## CBX1, Chromobox protein homolog 1, Homo sapiens (entries 1 to 297 of 893)

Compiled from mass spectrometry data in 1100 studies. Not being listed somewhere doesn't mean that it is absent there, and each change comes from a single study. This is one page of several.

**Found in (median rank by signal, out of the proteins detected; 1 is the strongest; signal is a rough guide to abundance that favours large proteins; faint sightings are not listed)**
HMy2.C1R cells | no. 240 of 7700 (1 study)
OVCAR-3 cells | no. 280 of 7300 (3 studies, 220 to 430)
colon cancer cells | no. 300 of 6100 (1 study)
iPSC-derived dopaminergic neurons | no. 420 of 8800 (1 study)
pancreatic cancer cell lines | no. 270 of 3500 (1 study)
PEO1 cells | no. 380 of 6300 (1 study)
kidney organoids | no. 310 of 3800 (2 studies, 260 to 360)
Huh7 xenograft tumor (Homo sapiens with Mus musculus) | no. 330 of 4400 (1 study)
OV231 cells | no. 430 of 7200 (1 study)
iPSC-derived neural cells | no. 500 of 8300 (1 study)
mammary xenograft tumor (Homo sapiens with Mus musculus) | no. 540 of 8100 (1 study)
KARPAS-45 cells | no. 360 of 3400 (1 study)
Hep3B2.1-7 cells | no. 510 of 6600 (1 study)
HFFF-TERT fibroblasts (Homo sapiens with human cytomegalovirus) | no. 480 of 5800 (1 study)
HPAC cells | no. 500 of 6100 (1 study)
differentiated SH-SY5Y cells | no. 270 of 1300 (1 study)
LOUCY cells | no. 460 of 3600 (1 study)
SH-SY5Y cells | no. 650 of 7100 (15 studies, middle half 540 to 850)
neural progenitor cells | no. 550 of 4700 (4 studies, 420 to 1100)
trophectoderm-like cells | no. 750 of 8600 (1 study)
1411H cells | no. 370 of 2100 (1 study)
OV81.2 cells | no. 710 of 7200 (1 study)
chorionic villus | no. 220 of 680 (1 study)
ALL-SIL cells | no. 480 of 3300 (1 study)
LPS141 cells | no. 690 of 6600 (1 study)
Huh7 cells (Homo sapiens with Dengue virus) | no. 360 of 1800 (1 study)
peripheral blood AML blasts | no. 650 of 5500 (1 study)
pluripotent stem cell-derived neurons | no. 560 of 4100 (1 study)
skeletal muscle organoids | no. 270 of 920 (1 study)
iPSC-derived cortical neurons | no. 670 of 5500 (2 studies, 260 to 1100)
Merkel cell carcinoma xenograft tumor (Homo sapiens with Mus musculus) | no. 940 of 11000 (1 study)
brain organoids (Homo sapiens with Oropouche virus) | no. 660 of 5200 (1 study)
glioblastoma primary cells | no. 510 of 3200 (1 study)
testis | no. 700 of 5700 (1 study)
HPB-ALL cells | no. 530 of 3200 (1 study)
adrenal medulla | no. 460 of 2400 (1 study)
lymphoma cell lines | no. 900 of 9100 (1 study)
NIH:OVCAR-3 cells | no. 680 of 4900 (1 study)
teratoma | no. 570 of 3400 (1 study)
iPSC-derived podocytes | no. 580 of 3400 (1 study)
P12-ICHIKAWA cells | no. 570 of 3300 (1 study)
DAOY cells | no. 860 of 7000 (1 study)
PEER cells | no. 600 of 3400 (1 study)
ABC-1 cells | no. 590 of 3300 (1 study)
HMC3 cells | no. 930 of 8100 (2 studies, 310 to 1600)
skin tumor | no. 840 of 6500 (1 study)
HSB-2 cells | no. 600 of 3300 (1 study)
lung microvascular endothelial cells | no. 720 of 4600 (1 study)
D283 Med cells | no. 1000 of 9600 (1 study)
CCRF-CEM cells | no. 640 of 3600 (1 study)
articular chondrocytes | no. 920 of 7200 (1 study)
iPSC-derived retinal pigment epithelium | no. 940 of 7600 (1 study)
astrocytes (Homo sapiens with Human immunodeficiency virus 1 with Severe acute respiratory syndrome coronavirus 2) | no. 810 of 5600 (1 study)
SK-N-SH cells | no. 630 of 3300 (1 study)
OVCAR-8 cells | no. 870 of 6300 (2 studies, 860 to 880)
SNU-423 cells | no. 900 of 6600 (1 study)
PSN1 cells | no. 1000 of 8900 (1 study)
neural stem cell spheroids | no. 570 of 2600 (1 study)
SK-N-SH cells (Homo sapiens with Severe acute respiratory syndrome coronavirus 2) | no. 760 of 4600 (1 study)
mobilized peripheral blood CD34+ cells | no. 1000 of 8300 (1 study)
ovary | no. 670 of 3600 (2 studies, 420 to 930)
A549 cells (Homo sapiens with Human adenovirus C serotype 5) | no. 840 of 5600 (1 study)
proximal tubular epithelial cells | no. 900 of 6400 (1 study)
RERF-LC-KJ cells | no. 650 of 3300 (1 study)
SK-N-SH cells (Homo sapiens with Japanese encephalitis virus) | no. 660 of 3200 (1 study)
naive pluripotent stem cells | no. 780 of 4300 (1 study)
iPSC-derived midbrain progenitor cells | no. 970 of 6700 (1 study)
NLF cells | no. 710 of 3600 (1 study)
IGROV1 cells | no. 870 of 5200 (1 study)
HEK293 Flp-In cells | no. 1100 of 8400 (1 study)
Huh7 cells (Homo sapiens with Poliovirus) | no. 520 of 1800 (1 study)
T-ALL cells | no. 840 of 4800 (2 studies, 650 to 1000)
frontal lobe | no. 660 of 3000 (1 study)
pancreatic neuroendocrine neoplasm | no. 1000 of 7000 (1 study)
neural retina | no. 350 of 810 (1 study)
iPSC-derived skeletal muscle cells | no. 430 of 1200 (1 study)
hESC-derived organoids | no. 1100 of 7200 (1 study)
BEAS-2B cells | no. 530 of 1700 (2 studies, 480 to 580)
iPSC-derived endothelial cells | no. 1000 of 6700 (1 study)
IMR-32 cells | no. 720 of 3200 (1 study)
MOLT-16 cells | no. 750 of 3400 (1 study)
SK-N-SH cells (Homo sapiens with West Nile virus) | no. 730 of 3200 (1 study)
mammary epithelial and breast cancer cell lines | no. 850 of 4300 (1 study)
SK-MEL-2 cells | no. 1000 of 6600 (1 study)
H1975 cells | no. 710 of 3000 (1 study)
H1299 cells | no. 1100 of 7300 (3 studies, 940 to 3200)
HK-2 cells (Homo sapiens with Severe acute respiratory syndrome coronavirus 2) | no. 860 of 4300 (1 study)
hTERT RPE-1 cells | no. 1100 of 7100 (3 studies, 1000 to 2500)
LX-2 cells | no. 1100 of 7300 (2 studies, 810 to 1400)
BE(2)-C cells | no. 970 of 5400 (2 studies, 740 to 1200)
NCI-H660 cells | no. 1300 of 9500 (1 study)
Caco-2 cells (Homo sapiens with Severe acute respiratory syndrome coronavirus 2) | no. 940 of 5100 (4 studies, 860 to 2600)
EBC-1 cells | no. 930 of 5000 (2 studies, 860 to 1000)
induced pluripotent stem cells | no. 1100 of 7200 (19 studies, middle half 820 to 1900)
iPSC-derived neural stem cells | no. 520 of 1500 (1 study)
urinary bladder | no. 900 of 4600 (1 study)
SK-OV-3 cells | no. 830 of 3900 (5 studies, 690 to 1900)
A2780 cells | no. 1000 of 6100 (4 studies, 930 to 1300)
Huh7 cells (Homo sapiens with Zika virus) | no. 580 of 1800 (1 study)
iPSC-derived cardiomyocyte differentiation culture | no. 890 of 4400 (1 study)
iPSC-derived neural stem cells (Homo sapiens with Dengue virus) | no. 520 of 1500 (1 study)
blastocyst | no. 1000 of 5800 (1 study)
SUP-T1 cells | no. 710 of 2700 (2 studies, 590 to 830)
AGS cells | no. 1000 of 5300 (3 studies, 830 to 1000)
metastatic pancreatic ductal adenocarcinoma tumor | no. 1200 of 7000 (1 study)
Caco-2 cells | no. 940 of 4500 (5 studies, 710 to 2500)
cerebral organoids | no. 1100 of 5700 (8 studies, middle half 390 to 1700)
prostate cancer cells | no. 1300 of 8400 (2 studies, 780 to 1800)
breast | no. 1100 of 5900 (3 studies, 710 to 1300)
astrocytes (Homo sapiens with Severe acute respiratory syndrome coronavirus 2) | no. 1100 of 5600 (1 study)
Panc 10.05 cells | no. 1000 of 5500 (1 study)
lung endothelial cells | no. 1300 of 8500 (1 study)
SK-N-BE(2) cells | no. 1100 of 5600 (1 study)
leukemic stem/progenitor cells | no. 1300 of 7800 (1 study)
peripheral blood leukemia cells | no. 1100 of 5600 (3 studies, 770 to 1200)
SW480 cells | no. 1100 of 6500 (7 studies, 870 to 3300)
iPSC-derived cardiac cells | no. 1200 of 6800 (1 study)
NBL-S cells | no. 900 of 3900 (1 study)
SEM cells | no. 1300 of 8100 (1 study)
brain endothelial cells | no. 1300 of 8500 (1 study)
naive B cells | no. 830 of 3300 (2 studies, 430 to 1200)
induced neurons | no. 1100 of 5900 (5 studies, 230 to 2500)
pancreatic stellate cells | no. 950 of 4200 (1 study)
VCaP cells | no. 1200 of 6300 (2 studies, 420 to 1900)
thymus | no. 820 of 3100 (1 study)
iPSC-derived neural stem cells (Homo sapiens with Zika virus) | no. 570 of 1500 (1 study)
A549 cells (Homo sapiens with Influenza A virus) | no. 1300 of 7100 (4 studies, 630 to 2100)
Panc-1 cells | no. 1200 of 6200 (6 studies, 350 to 1700)
stem cell-derived cerebral organoids | no. 1100 of 5600 (1 study)
Flp-In 293 cells | no. 1300 of 7700 (1 study)
pericytes (Homo sapiens with Severe acute respiratory syndrome coronavirus 2) | no. 1200 of 6500 (1 study)
HGEK-16 gingival keratinocytes | no. 830 of 3100 (1 study)
umbilical cord blood | no. 700 of 2200 (1 study)
cortical neurons | no. 700 of 2200 (1 study)
MEL202 R625G-DEG cells | no. 1300 of 7900 (1 study)
ARPE-19 cells | no. 1200 of 6600 (2 studies, 1000 to 1500)
CaOV3 cells | no. 1100 of 5000 (1 study)
CD4+CCR6+ T cells | no. 1100 of 5000 (1 study)
A431 cells | no. 1200 of 6200 (4 studies, 590 to 2400)
HEK293 cells | no. 1200 of 5500 (45 studies, middle half 790 to 1500)
AML blasts | no. 1200 of 5800 (2 studies, 1100 to 1300)
BeWo b30 cells | no. 990 of 4000 (1 study)
QBI-293 cells | no. 1300 of 7000 (1 study)
CD34+ bone marrow cells | no. 1000 of 4100 (1 study)
1BR3-hTERT cells | no. 1400 of 7400 (1 study)
iPSC-derived cardiomyocytes | no. 1100 of 4600 (8 studies, middle half 880 to 1400)
Calu-3 cells | no. 1400 of 7400 (2 studies, 1000 to 1700)
midbrain organoids | no. 1000 of 4400 (2 studies, 940 to 1100)
SK-N-BE(2) cells (Homo sapiens with Human alphaherpesvirus 3) | no. 1200 of 5600 (1 study)
embryonic stem cells | no. 1300 of 7100 (6 studies, 780 to 4200)
cerebellum | no. 980 of 3700 (4 studies, 510 to 2100)
lentoid bodies | no. 1500 of 8700 (1 study)
iPS cells | no. 920 of 3400 (5 studies, 270 to 1200)
HGEK-16 gingival keratinocytes (Homo sapiens with Aggregatibacter aphrophilus) | no. 930 of 3300 (1 study)
cardiac endothelial cells | no. 1500 of 8400 (1 study)
T24 cells | no. 1200 of 5700 (3 studies, 320 to 2300)
iPSC-derived midbrain dopaminergic neurons | no. 1300 of 6800 (2 studies, 850 to 1800)
H441 cells | no. 1400 of 7600 (3 studies, 850 to 1600)
kidney endothelial cells | no. 1500 of 8500 (1 study)
iPSC-derived astrocytes (Homo sapiens with JC polyomavirus) | no. 1400 of 7600 (1 study)
KURAMOCHI cells | no. 1200 of 5100 (1 study)
A549 cells (Homo sapiens with Severe acute respiratory syndrome coronavirus 2) | no. 1100 of 4500 (3 studies, 740 to 1800)
pluripotent stem cells | no. 1200 of 5600 (1 study)
HGEK-16 gingival keratinocytes (Homo sapiens with Aggregatibacter aphrophilus with Aggregatibacter actinomycetemcomitans) | no. 960 of 3300 (1 study)
IMR-90 cells | no. 1400 of 7500 (1 study)
LP-1 cells | no. 1500 of 8100 (1 study)
NCM460 cells | no. 610 of 1300 (1 study)
neuroblastoma cells | no. 870 of 2700 (2 studies, 830 to 910)
pericytes (Homo sapiens with Human immunodeficiency virus 1 with Severe acute respiratory syndrome coronavirus 2) | no. 1400 of 6500 (1 study)
iPSC-derived neurons | no. 1400 of 6600 (5 studies, 730 to 1900)
HAP1 cells | no. 1400 of 7100 (11 studies, middle half 1200 to 1700)
SK-N-BE(2)-C cells | no. 1200 of 4700 (1 study)
PC-3 cells | no. 1300 of 6400 (9 studies, middle half 1200 to 1800)
monocytes | no. 930 of 3000 (3 studies, 750 to 1600)
aortic endothelial cells | no. 1300 of 6100 (2 studies, 1200 to 1400)
endothelial colony forming cells | no. 1600 of 8300 (1 study)
aortic smooth muscle cells | no. 1200 of 5300 (1 study)
iPSC-derived myoblasts | no. 1300 of 5700 (1 study)
HUVEC | no. 1500 of 7500 (4 studies, 1100 to 2200)
AC16 cells (Homo sapiens with Severe acute respiratory syndrome coronavirus 2) | no. 1100 of 4400 (1 study)
NCI-H292 cells | no. 1300 of 6000 (1 study)
CD8+ T cells | no. 830 of 2400 (2 studies, 680 to 980)
OPM-2 cells | no. 1500 of 8100 (1 study)
iPSC-derived neuronal cells | no. 1500 of 7600 (1 study)
MCF-7 cells | no. 1100 of 4200 (31 studies, middle half 740 to 1300)
glioblastoma stem cells | no. 940 of 2900 (2 studies, 480 to 1400)
LN-18 cells | no. 830 of 2300 (1 study)
MIA PaCa-2 cells | no. 1300 of 5200 (12 studies, middle half 940 to 1500)
brainstem organoids | no. 960 of 3000 (1 study)
fibroblasts (Homo sapiens with human cytomegalovirus) | no. 1400 of 6600 (1 study)
JHOC-5 cells | no. 1400 of 6900 (2 studies, 1300 to 1600)
HGEK-16 gingival keratinocytes (Homo sapiens with Aggregatibacter actinomycetemcomitans) | no. 1000 of 3300 (1 study)
luminal progenitor cells | no. 1300 of 5800 (1 study)
medial ganglionic eminence | no. 490 of 760 (1 study)
BT40 cells | no. 1200 of 4600 (1 study)
liver endothelial cells | no. 1600 of 8400 (1 study)
U251 cells | no. 1300 of 5400 (3 studies, 1300 to 1600)
293T cells (Homo sapiens with Severe acute respiratory syndrome coronavirus 2) | no. 1600 of 7600 (1 study)
low-grade serous ovarian cancer cells | no. 1000 of 3400 (1 study)
T-REx-293 cells | no. 1500 of 7100 (2 studies, 1400 to 1600)
tumor | no. 1400 of 6200 (1 study)
Huh7 cells (Homo sapiens with Severe acute respiratory syndrome coronavirus 2) | no. 1400 of 5900 (2 studies, 940 to 1800)
CD4+ T cells | no. 1300 of 5200 (4 studies, 820 to 2100)
neural stem cells | no. 1600 of 8400 (2 studies, 830 to 2500)
olfactory bulb | no. 1000 of 3300 (1 study)
H1792 cells | no. 980 of 2900 (1 study)
ventricular zone | no. 920 of 2600 (1 study)
SK-MEL-147 cells | no. 1600 of 8000 (1 study)
lateral ganglionic eminence | no. 510 of 770 (1 study)
HEL cells | no. 1400 of 5500 (1 study)
2-cell embryo | no. 1400 of 6100 (1 study)
HT-29 cells | no. 1600 of 7100 (6 studies, 550 to 3100)
medulloblastoma | no. 1600 of 7700 (2 studies, 770 to 2500)
patient-derived glioblastoma cells | no. 1200 of 4100 (1 study)
embryoid bodies | no. 1600 of 7200 (1 study)
blood outgrowth endothelial cells | no. 1700 of 8300 (1 study)
U2OS cells | no. 1300 of 5000 (19 studies, middle half 1000 to 1800)
AsPC-1 cells | no. 1500 of 6700 (1 study)
NCI-H1975 cells | no. 1700 of 7900 (1 study)
MDA-MB-436 cells | no. 760 of 1600 (1 study)
naive T cells | no. 1400 of 5400 (1 study)
A549 cells (Homo sapiens with Simian adenovirus Y25 with Severe acute respiratory syndrome coronavirus 2) | no. 1500 of 6400 (1 study)
SKOV3-IP1 cells | no. 1500 of 6300 (1 study)
143B cells | no. 1300 of 4500 (1 study)
striatum | no. 550 of 840 (1 study)
NB1 cells | no. 1700 of 8300 (2 studies, 920 to 2600)
ERα-CALUX cells | no. 1300 of 4700 (1 study)
LGG275 astrocytoma cells | no. 1400 of 5300 (1 study)
Ewing sarcoma xenograft tumors (Homo sapiens with Mus musculus) | no. 1400 of 5600 (1 study)
Ishikawa cells | no. 1400 of 5400 (2 studies, 1200 to 1600)
Calu-3 cells (Homo sapiens with Severe acute respiratory syndrome coronavirus 2) | no. 1700 of 7400 (3 studies, 1200 to 3200)
OVSAHO cells | no. 1400 of 5000 (1 study)
urothelial tumoroids | no. 1200 of 3800 (1 study)
Patu-T cells | no. 1000 of 2800 (1 study)
fibroblasts (Homo sapiens with Murine respirovirus) | no. 1700 of 7300 (1 study)
LUHMES cells | no. 1400 of 4700 (2 studies, 1100 to 1600)
OCI-AML2 cells | no. 1400 of 5200 (2 studies, 860 to 2000)
OMM2.3 cells | no. 1100 of 3300 (1 study)
SiHa cells | no. 750 of 1400 (1 study)
breast tumor | no. 1400 of 4600 (3 studies, 610 to 2700)
CD3+ T cells | no. 1100 of 3100 (1 study)
cortical organoids | no. 1400 of 4800 (5 studies, 520 to 1600)
cortical plate | no. 1000 of 2600 (1 study)
memory T cells | no. 1500 of 5500 (1 study)
Huh7 cells | no. 1700 of 7000 (12 studies, middle half 1100 to 2900)
NCI-H23 cells | no. 1600 of 6100 (2 studies, 1500 to 1600)
Hs 578T cells | no. 1500 of 5600 (2 studies, 1200 to 1800)
gastric cancer cell lines | no. 1800 of 7500 (1 study)
microglia | no. 1700 of 7200 (1 study)
ES-2 cells | no. 1400 of 4800 (1 study)
hepatocyte-like cells | no. 1200 of 3300 (1 study)
A549 cells | no. 1600 of 6200 (23 studies, middle half 1300 to 2300)
HCT116 cells | no. 1400 of 4900 (33 studies, middle half 790 to 1600)
C-28/I2 cells | no. 1300 of 3800 (1 study)
olfactory mucosa | no. 1200 of 3300 (1 study)
HEK293T cells | no. 1500 of 5500 (37 studies, middle half 920 to 1900)
C-33 A cells | no. 770 of 1400 (1 study)
HFFF-TERT fibroblasts | no. 1700 of 6900 (2 studies, 1400 to 2000)
lymph node | no. 930 of 2000 (1 study)
conventional CD4+ T cells | no. 1100 of 3000 (1 study)
PC-3 and PC-3M cells | no. 1100 of 2600 (1 study)
RC-K8 cells | no. 1800 of 7800 (1 study)
urothelial tumor cells | no. 1300 of 3700 (1 study)
colorectal cancer organoids | no. 1700 of 6400 (1 study)
BLM cells | no. 1800 of 7700 (1 study)
HaCaT cells (Homo sapiens with Human alphaherpesvirus 1) | no. 1700 of 6600 (1 study)
astrocytes | no. 1300 of 4000 (2 studies)
HFF-1 cells | no. 1400 of 4700 (4 studies, 1000 to 3100)
right atrial appendage | no. 1300 of 3900 (1 study)
retinal pigment epithelium | no. 1800 of 7100 (1 study)
Caki-1 cells | no. 1200 of 3400 (1 study)
tumor interstitial fluid | no. 1000 of 2200 (1 study)
peripheral blood mononuclear cells | no. 1600 of 5900 (5 studies, 860 to 2000)
epiretinal membrane | no. 720 of 1200 (1 study)
pericytes | no. 1700 of 6500 (1 study)
DU145 cells | no. 1700 of 6200 (2 studies, 990 to 2400)
A1847 cells | no. 1400 of 4400 (1 study)
MEG-01 cells | no. 1800 of 7300 (2 studies, 1800 to 1900)
regulatory T cells | no. 1200 of 3100 (1 study)
HFFF-TERT fibroblasts (Homo sapiens with Vaccinia virus) | no. 1800 of 6900 (2 studies, 1500 to 2100)
skin-derived mast cells | no. 1400 of 4100 (1 study)
A549-ACE2 cells (Homo sapiens with Severe acute respiratory syndrome coronavirus 2) | no. 1600 of 5700 (3 studies, 1500 to 4400)
HUVEC-CS cells | no. 1700 of 5900 (1 study)
WM-266-4 cells | no. 1100 of 2500 (1 study)
SW620 cells | no. 1300 of 3500 (5 studies, 910 to 1500)
cardiac organoids | no. 1600 of 5200 (2 studies)
HK-2 cells | no. 1500 of 4600 (2 studies, 420 to 2600)
MCF7-TR cells | no. 1200 of 3100 (1 study)
HPNE cells | no. 1600 of 4900 (1 study)
colon organoids | no. 1500 of 4800 (2 studies, 1200 to 1900)
TIG-3 cells | no. 1800 of 6700 (1 study)
HT-1080 cells | no. 1600 of 5000 (5 studies, 940 to 3700)
SUIT-2.028 cells | no. 940 of 1700 (1 study)
MDA-MB-231 cells | no. 1500 of 4700 (31 studies, middle half 1200 to 1900)
acute myeloid leukemia cells | no. 1500 of 4300 (1 study)
RCC4 cells | no. 1800 of 6300 (1 study)
Jurkat cells | no. 1700 of 5600 (17 studies, middle half 1100 to 1900)